At2g07360 TPLATE-associated SH3 domain containing protein in Arabidopsis thaliana [AT2G07360]

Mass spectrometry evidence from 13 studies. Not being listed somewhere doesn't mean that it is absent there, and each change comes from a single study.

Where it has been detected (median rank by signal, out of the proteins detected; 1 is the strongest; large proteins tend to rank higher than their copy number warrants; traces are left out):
root — #1600 of 7100 (2 studies, 1300 to 1800)
leaf epidermis — #1600 of 3700 (1 study)
leaf epidermis (Arabidopsis thaliana with Fusarium graminearum) — #1600 of 3600 (1 study)
leaf — #1900 of 4300 (1 study)
seedling — #2300 of 4700 (5 studies, 2200 to 3100)
whole plant — #3200 of 5600 (2 studies, 3000 to 3500)

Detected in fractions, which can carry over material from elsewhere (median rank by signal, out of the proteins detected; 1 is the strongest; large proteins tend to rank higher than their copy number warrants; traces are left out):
cultured cells, clathrin-coated vesicles — #210 of 3400 (1 study)

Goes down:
Arabidopsis thaliana Col-0 plants | carbon starvation vs control with carbon | 5.7x (n=4)
Arabidopsis thaliana plants | carbon starvation vs control with carbon, in atg5 knockout | quantified only in atg5 control (n=4)
Arabidopsis thaliana plants | carbon starvation vs control with carbon, in atg7 knockout | 4.1x (n=4)
Arabidopsis thaliana plants | nitrogen starvation vs control with nitrogen, in atg7 knockout | 2.1x (n=4); this study has 2 more such comparisons

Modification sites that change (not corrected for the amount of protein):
S1133 phosphorylation (AT2G07360): Arabidopsis thaliana suspension cell cultures | phosphate vs phosphate-starved | 2.9x lower (n=4)
Y1123 phosphorylation (AT2G07360): Arabidopsis thaliana suspension cell cultures | phosphate vs phosphate-starved | 2.9x lower (n=4)